WDR13, WD repeat domain 13 in Sus scrofa

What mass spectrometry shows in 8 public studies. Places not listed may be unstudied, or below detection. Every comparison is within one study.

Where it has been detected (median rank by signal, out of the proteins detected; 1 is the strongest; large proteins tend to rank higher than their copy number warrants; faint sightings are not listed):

caudate nucleus | rank 1600 of 5100 (1 study)
cerebral cortex | rank 1600 of 4600 (1 study)
proximal colon | rank 1500 of 3500 (1 study)
ileum | rank 2000 of 3300 (1 study)
lung | rank 2900 of 6100 (1 study)
pancreatic ductal organoids | rank 3500 of 8300 (1 study)
pancreas | rank 3400 of 6500 (2 studies, 3300 to 3600)
liver | rank 3600 of 5600 (1 study)

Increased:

6 months vs 0 months old, small-body Lijiang pigs, in longissimus dorsi muscle of small-body Lijiang pigs: 1.8× (n=3)